## TurboID proximity labelling of CFTR W1282X versus wild-type CFTR in human HEK293 cells

HEK293 cells were transiently transfected with N-terminally TurboID-tagged CFTR, either wild type or the cystic fibrosis mutant W1282X, and biotinylated neighbours were captured on streptavidin beads. W1282X is a premature stop codon. Expressed from cDNA, it gives a channel lacking most of the second nucleotide-binding domain and the C-terminal PDZ-binding motif, and the truncated protein matures poorly.

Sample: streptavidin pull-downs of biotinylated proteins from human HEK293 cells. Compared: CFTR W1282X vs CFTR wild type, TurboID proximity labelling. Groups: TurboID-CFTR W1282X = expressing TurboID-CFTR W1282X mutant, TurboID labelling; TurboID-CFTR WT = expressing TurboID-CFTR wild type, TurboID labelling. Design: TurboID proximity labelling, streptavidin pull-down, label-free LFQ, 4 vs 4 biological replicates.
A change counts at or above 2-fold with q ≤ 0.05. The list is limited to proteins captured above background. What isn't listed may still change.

Of 2280 proteins compared, 1 was higher and 19 lower in “TurboID-CFTR W1282X” than in “TurboID-CFTR WT”.

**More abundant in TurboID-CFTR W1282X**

| Gene | Protein id | Description | Fold |
| --- | --- | --- | --- |
| CANX | P27824 | Calnexin | 2.4-fold |

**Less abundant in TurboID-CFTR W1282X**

| Symbol | Accession | Protein name | Fold |
| --- | --- | --- | --- |
| NHERF1 | O14745 | Na(+)/H(+) exchange regulatory cofactor NHE-RF1 | 39-fold |
| CSPG4 | Q6UVK1 | Chondroitin sulfate proteoglycan 4 | 20-fold |
| NHERF2 | Q15599 | Na(+)/H(+) exchange regulatory cofactor NHE-RF2 | 19-fold |
| ZDHHC5 | Q9C0B5 | Palmitoyltransferase ZDHHC5 | 7.9-fold |
| SPTBN1 | Q01082 | Spectrin beta chain, non-erythrocytic 1 | 6.9-fold |
| ADD3 | Q9UEY8 | Gamma-adducin | 5.8-fold |
| SPTAN1 | Q13813 | Spectrin alpha chain, non-erythrocytic 1 | 4.9-fold |
| ANK3 | Q12955 | Ankyrin-3 | 4.9-fold |
| UACA | Q9BZF9 | Uveal autoantigen with coiled-coil domains and ankyrin repeats | 4.6-fold |
| MPRIP | Q6WCQ1 | Myosin phosphatase Rho-interacting protein | 4.6-fold |
| SEPTIN7 | Q16181 | Septin-7 | 4.5-fold |
| AFDN | P55196 | Afadin | 4.1-fold |
| TJP1 | Q07157 | Tight junction protein 1 | 3.8-fold |
| DTNA | Q9Y4J8 | Dystrobrevin alpha | 3.6-fold |
| PCDH7 | O60245 | Protocadherin-7 | 3.5-fold |
| PPFIBP1 | Q86W92 | Liprin-beta-1 | 3.4-fold |
| CTNND1 | O60716 | Catenin delta-1 | 3.2-fold |
| ADGRL2 | O95490 | Adhesion G protein-coupled receptor L2 | 3-fold |
| AHNAK | Q09666 | Neuroblast differentiation-associated protein AHNAK | 2.3-fold |

Among the sharpest losses are the PDZ scaffolds NHERF1 and NHERF2, which bind the CFTR C-terminus deleted by the truncation. Spectrins, ankyrin-3, adducin and junctional proteins such as TJP1 and afadin also fall, while the endoplasmic reticulum chaperone calnexin rises, consistent with more of the mutant being retained early in the secretory pathway. Some of the lower signals may therefore reflect a smaller cell-surface pool of the mutant rather than lost binding sites.